## Isoprenyl transferase (uppS) in Zymomonas mobilis

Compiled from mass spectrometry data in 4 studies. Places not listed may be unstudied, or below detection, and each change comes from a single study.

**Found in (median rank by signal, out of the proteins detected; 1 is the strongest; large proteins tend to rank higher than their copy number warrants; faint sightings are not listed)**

- cultured cells  no. 760 of 1600 (3 studies, 740 to 790)

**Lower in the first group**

- cellobiose-adapted growth vs glucose growth, in cell pellets of Zymomonas mobilis ZM4 expressing Caulobacter crescentus glycosyl hydrolase GH3: 1.6x (n=3)
- 0.8 M ethanol vs untreated minimal medium, in Zymomonas mobilis ZM4 cultures grown anaerobically: 1.7x (n=3)